Dync1i1, Cytoplasmic dynein 1 intermediate chain 1 in Mus musculus [O88485]

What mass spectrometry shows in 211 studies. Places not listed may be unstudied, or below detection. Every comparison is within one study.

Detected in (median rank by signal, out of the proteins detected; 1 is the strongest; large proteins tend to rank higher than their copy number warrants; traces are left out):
* midbrain [rank 360 of 5100 (1 study)]
* thalamus [rank 730 of 8800 (1 study)]
* cultured hippocampal neurons [rank 650 of 4400 (1 study)]
* prefrontal cortex [rank 720 of 5100 (3 studies, 450 to 1200)]
* cortical neurons (Mus musculus with West Nile virus) [rank 720 of 4800 (1 study)]
* quadriceps muscle [rank 730 of 4000 (1 study)]
* primary neurons [rank 1200 of 9200 (1 study)]
* peripheral nerve [rank 720 of 2900 (1 study)]
* brain [rank 930 of 4400 (44 studies, middle half 760 to 1200)]
* Purkinje cells [rank 720 of 2600 (1 study)]
* cerebral cortex [rank 960 of 4500 (15 studies, middle half 830 to 1100)]
* forebrain excitatory neurons [rank 970 of 4700 (1 study)]
* frontal cortex [rank 930 of 4200 (3 studies, 780 to 1800)]
* striatum [rank 1000 of 5100 (9 studies, middle half 900 to 1300)]
* lens fiber cells [rank 720 of 2300 (1 study)]
* hippocampal CA pyramidal cell layer [rank 920 of 3800 (1 study)]
* nucleus accumbens [rank 920 of 3600 (2 studies, 840 to 1000)]
* corpus callosum [rank 1100 of 5100 (2 studies, 700 to 1500)]
* spinal cord [rank 920 of 3400 (4 studies, 720 to 1300)]
* hippocampus [rank 1000 of 4200 (43 studies, middle half 800 to 1300)]
* brainstem [rank 1100 of 5000 (2 studies, 1100 to 1200)]
* cortical neurons [rank 1200 of 4900 (7 studies, 430 to 2600)]
* hippocampal neurons [rank 1500 of 7300 (2 studies, 1300 to 1700)]
* cerebellum [rank 1100 of 3600 (11 studies, middle half 860 to 1400)]
* cortex [rank 1000 of 3400 (4 studies, 920 to 3000)]
* dorsal root ganglion [rank 1600 of 7900 (3 studies, 1200 to 1600)]
* medial prefrontal cortex [rank 930 of 2400 (1 study)]
* ventral tegmental area [rank 1200 of 3200 (1 study)]
* hypothalamus [rank 1300 of 3900 (9 studies, middle half 1000 to 1400)]
* cortico-hippocampal neurons [rank 1300 of 3800 (1 study)]
* forebrain [rank 1400 of 4700 (2 studies, 580 to 2300)]
* dentate gyrus [rank 1300 of 3800 (2 studies)]
* dentate gyrus granule cell layer [rank 1400 of 3700 (1 study)]
* olfactory bulb [rank 1700 of 5200 (2 studies, 1500 to 1900)]
* cortical cultures (Mus musculus with Human alphaherpesvirus 1) [rank 1600 of 4100 (1 study)]
* motor cortex [rank 1200 of 2100 (1 study)]
* sciatic nerve [rank 1800 of 4500 (5 studies, 810 to 2100)]
* testis [rank 2400 of 7200 (3 studies, 2000 to 4500)]
* retina [rank 2000 of 4600 (8 studies, middle half 1700 to 2400)]
* lens [rank 1600 of 3100 (2 studies, 1500 to 1700)]
* cortical cultures [rank 1900 of 4200 (1 study)]
* mixed forebrain culture [rank 2000 of 3300 (1 study)]
* neural retina [rank 2800 of 6200 (2 studies, 2600 to 3000)]
* embryonic cerebral cortex [rank 2800 of 6200 (2 studies, 2700 to 2900)]
* muscle stem cells [rank 3000 of 6900 (1 study)]
* circle of Willis [rank 2300 of 4000 (1 study)]
* glomerulus [rank 3100 of 7400 (2 studies, 3100 to 3200)]
* astrocytes [rank 3000 of 6800 (2 studies, 2800 to 3200)]
* podocytes [rank 2200 of 3500 (1 study)]
* spinal cord macrophages [rank 3500 of 8400 (1 study)]
* blood progenitor cells [rank 3600 of 8300 (1 study)]
* glomeruli [rank 4000 of 9700 (1 study)]
* kidney glomerulus [rank 4000 of 8800 (1 study)]
* NIH-3T3 cells [rank 3400 of 5700 (1 study)]
* T cells [rank 4000 of 7400 (1 study)]
* hippocampal graft (Homo sapiens with Mus musculus) [rank 4400 of 7600 (1 study)]
* pancreatic islets [rank 4100 of 5900 (3 studies, 2300 to 5900)]

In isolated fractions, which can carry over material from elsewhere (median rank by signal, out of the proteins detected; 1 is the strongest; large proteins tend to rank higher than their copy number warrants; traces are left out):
* cerebral cortex, synaptic fraction [rank 380 of 1700 (1 study)]
* cerebellum, synaptic membranes [rank 520 of 3000 (1 study)]
* cortical neuron neurites, neurites [rank 660 of 4500 (1 study)]
* cortical neuron soma, soma [rank 780 of 5800 (1 study)]
* hippocampus, cytosol [rank 1000 of 7800 (1 study)]
* hippocampus, synaptosomes [rank 850 of 5000 (3 studies, 810 to 1400)]
* prefrontal cortex, synaptic membranes [rank 720 of 3100 (1 study)]
* frontal cortex, synaptosomes [rank 740 of 3000 (1 study)]
* cerebral cortex, synaptosomes [rank 1100 of 6400 (2 studies, 890 to 1300)]
* cerebral cortex, synaptoneurosomes [rank 1300 of 8600 (1 study)]
* hippocampus, synaptic membranes [rank 770 of 2900 (1 study)]
* cerebral cortex, cytosol [rank 1300 of 8200 (1 study)]
* synaptosomes [rank 810 of 3000 (1 study)]
* striatum, synaptosomes [rank 1400 of 7800 (1 study)]
* brain, membranes [rank 1000 of 3900 (3 studies, 810 to 1100)]
* inferior colliculus, synaptosome-enriched P2 fraction [rank 1200 of 4700 (1 study)]

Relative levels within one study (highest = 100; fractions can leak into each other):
* brain 100, kidney 33, liver 27
* brain 100, liver 14, kidney 10
* dorsal spinal cord 100, dorsal root ganglion 80, sciatic nerve 37, paw skin 18

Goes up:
* postnatal day 30 vs postnatal day 1, wild type — whole lenses of postnatal day 30 C57BL/6J mice vs whole lenses of postnatal day 1 C57BL/6J mice — 1.6× (n=3)
* Tmed6 knockdown vs control — mouse MIN6 pancreatic beta-cells — 1.7× (n=4)
* E15.5 vs E14 — neocortex lysate of CD-1 mice — 12× (n=3)
* P0 vs E17 — neocortex lysate of CD-1 mice — 2.1× (n=3)
* E17 vs E15.5 — polysome fraction from neocortex of CD-1 mice — 2.2× (n=3)

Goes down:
* cyclopiazonic acid (36 h) vs untreated — cranial motor neurons induced from mouse embryonic stem cells — 1.6× (n=2)
* anti-THSD7A IgG vs control IgG, in wild-type mice — isolated glomeruli of mice — 1.5× (n=7)
* spared nerve injury vs sham surgery, 14 days after — sciatic nerve of 4-week-old male mice — 2× (n=6)

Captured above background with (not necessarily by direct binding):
* anti-Menin pull-down vs control IgG pull-down — cerebral cortex of E18.5 mouse embryos — 940× (n=2)
* Advillin-Cre TurboID vs Cre-negative control, both given biotin water — streptavidin pull-downs from L3-L5 dorsal root ganglia of adult mice fed biotin water — 5.3× (n=8)
* wild-type Cplx4 peptide pull-down vs SNARE-binding-deficient mutant Cplx4 peptide pull-down — Cplx4 peptide affinity purifications from detergent extracts of adult mouse retina — 2.2× (n=6, technical repeats)
* R3 peptide pull-down vs A3 control peptide pull-down — pull-downs with biotinylated peptides from sciatic nerve axoplasm of mice — quantified only in R3 peptide (n=3)
* R4 peptide pull-down vs N4 control peptide pull-down — pull-downs with biotinylated peptides from sciatic nerve axoplasm of mice — quantified only in R4 peptide (n=3)

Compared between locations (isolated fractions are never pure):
* brain capillary fraction vs whole brain lysate — Mus musculus — 8.2× lower (n=4)
* isolated brain endothelial cells vs full brain tissue — Mus musculus — 27× lower (n=4)
* kidney vs brain — Mus musculus — 3× lower (n=2)
* kidney vs brain — Mus musculus — 9.9× lower (n=2)
* liver vs brain — Mus musculus — 3.7× lower (n=2)
* liver vs brain — Mus musculus — 7.2× lower (n=2)
* podocytes vs endothelial cells — Mus musculus — quantified only in podocyte (n=5)

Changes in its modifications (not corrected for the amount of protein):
* S162 phosphorylation (O88485): HBSS starvation (1 h) vs fed DMEM, in ULK1-re-expressing cells — ULK1/ULK2 double knockout mouse embryonic fibroblasts — 4× lower (n=5)
* S618 phosphorylation (O88485): HBSS starvation (1 h) vs fed DMEM, in ULK1-re-expressing cells — ULK1/ULK2 double knockout mouse embryonic fibroblasts — 3.3× lower (n=5)
* S80 phosphorylation (O88485): HBSS starvation (1 h) vs fed DMEM, in ULK1-re-expressing cells — ULK1/ULK2 double knockout mouse embryonic fibroblasts — 3.6× lower (n=5)
* S94 phosphorylation (O88485): high KCl (56 mM, 5 min) vs low KCl (5.6 mM, 5 min) — cultured hippocampal neurons from mouse embryos (DIV21) — 1.4× higher (n=4)